# Mcm2, DNA replication licensing factor MCM2 in Rattus norvegicus [D3ZP96]

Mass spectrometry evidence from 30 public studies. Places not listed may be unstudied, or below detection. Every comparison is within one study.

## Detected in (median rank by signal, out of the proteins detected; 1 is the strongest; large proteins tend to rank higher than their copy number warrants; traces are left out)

heart primordium  rank 140 of 7200 (1 study)
thymus  rank 120 of 3800 (1 study)
primitive heart tube  rank 240 of 7100 (1 study)
RCS cells  rank 270 of 3400 (1 study)
astrocytes  rank 330 of 3700 (1 study)
INS-1 cells  rank 480 of 5000 (1 study)
INS-1E cells  rank 680 of 6300 (2 studies, 460 to 900)
R28 cells  rank 800 of 4200 (1 study)
Sertoli cells  rank 1100 of 4400 (1 study)
PC12 cells  rank 1100 of 3700 (2 studies, 550 to 1600)
spermatocytes  rank 1200 of 4300 (1 study)
spermatids  rank 1100 of 4200 (1 study)
ovary  rank 870 of 2400 (1 study)
NR8383 cells  rank 1400 of 6000 (1 study)
cardiomyocytes  rank 1500 of 4200 (2 studies, 1400 to 1700)
lung  rank 2100 of 7600 (2 studies, 1900 to 2200)
testis  rank 1700 of 4400 (2 studies, 1600 to 1800)
cultured neuronal cells  rank 2100 of 6300 (1 study)
atrial cardiomyocytes  rank 2700 of 4400 (1 study)
prostate  rank 2700 of 3900 (1 study)
kidney  rank 3800 of 6200 (2 studies, 2800 to 4800)
liver  rank 3500 of 5300 (2 studies, 2400 to 4700)
neurointermediate lobe of pituitary  rank 4100 of 7000 (1 study)
spinal cord  rank 4200 of 7100 (1 study)

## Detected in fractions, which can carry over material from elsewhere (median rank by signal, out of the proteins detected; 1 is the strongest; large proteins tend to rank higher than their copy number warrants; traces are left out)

INS-1E cells, nucleus  rank 690 of 9300 (1 study)
INS-1E cells, cytoplasm  rank 700 of 6800 (1 study)
L6 myoblasts, membranes  rank 800 of 6200 (1 study)

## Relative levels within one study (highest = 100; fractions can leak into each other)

skeletal muscle 100, testis 80, lung 54, kidney 34
fractions of INS-1E cells: nucleus 100, cytoplasm 79, whole 43, membranes 9

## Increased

Tbx18 transduction vs GFP transduction [neonatal rat ventricular myocytes in culture]: 1.5× (n=5)

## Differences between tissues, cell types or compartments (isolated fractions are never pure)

cardiac fibroblasts vs cardiomyocytes [Rattus norvegicus]: 1.8× lower (n=3)
defect callus with scaffold vs contralateral bone, non-diabetic rats, 21 days [femoral bone tissue of rats]: 1.6× lower (n=4)
defect callus with scaffold vs contralateral bone, diabetic rats, 21 days [femoral bone tissue of rats]: 1.8× lower (n=4)
membrane fraction vs total lysate [Rattus norvegicus INS-1E cells]: 6× lower (n=3)
nucleus vs total lysate [Rattus norvegicus INS-1E cells]: 2× higher (n=3)
lung vs kidney [Rattus norvegicus]: 1.5× higher (n=4)
leg muscle vs kidney [Rattus norvegicus]: 3.2× higher (n=4)
testis vs kidney [Rattus norvegicus]: 2.5× higher (n=4)

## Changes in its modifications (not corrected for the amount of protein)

S13 phosphorylation (D3ZP96): hyperosmotic stress vs untreated [differentiated rat L6 myotubes]: 1.7× lower (n=3)
S22 phosphorylation (D3ZP96): hyperosmotic stress vs untreated [differentiated rat L6 myotubes]: 1.6× lower (n=3)
S41 phosphorylation (D3ZP96): myocardial hypertrophy and fibrosis model vs control [rat cardiac cells in an in vitro model of myocardial hypertrophy and fibrosis]: 8× higher (n=3)
S42 phosphorylation (D3ZP96): hyperosmotic stress vs untreated [differentiated rat L6 myotubes]: 1.9× lower (n=3)
S9 phosphorylation (D3ZP96): hyperosmotic stress vs untreated [differentiated rat L6 myotubes]: 3× lower (n=3)